**Arabidopsis thaliana SCPL9 – Serine carboxypeptidase-like 9**

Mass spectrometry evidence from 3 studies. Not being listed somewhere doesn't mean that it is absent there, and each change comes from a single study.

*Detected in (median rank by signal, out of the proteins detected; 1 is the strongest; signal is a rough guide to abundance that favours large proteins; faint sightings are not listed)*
* whole plant [rank 3700 of 10000 (1 study)]

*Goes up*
* 150 mM NaCl for 2 days vs untreated, in Col-0 [seedlings of Arabidopsis thaliana Col-0]: 3.4-fold (n=3)
* 150 mM NaCl for 2 days vs untreated, in bes1-D [seedlings of Arabidopsis thaliana bes1-D mutant]: 3.6-fold (n=3)

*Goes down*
* 24 h white light vs 0 h (etiolated) [whole seedlings of Arabidopsis thaliana Col-0 grown 3 days in the dark]: 4-fold (n=3)
* 72 h white light vs 0 h (etiolated) [whole seedlings of Arabidopsis thaliana Col-0 grown 3 days in the dark]: 5.3-fold (n=3)
* 96 h white light vs 0 h (etiolated) [whole seedlings of Arabidopsis thaliana Col-0 grown 3 days in the dark]: 6.9-fold (n=3)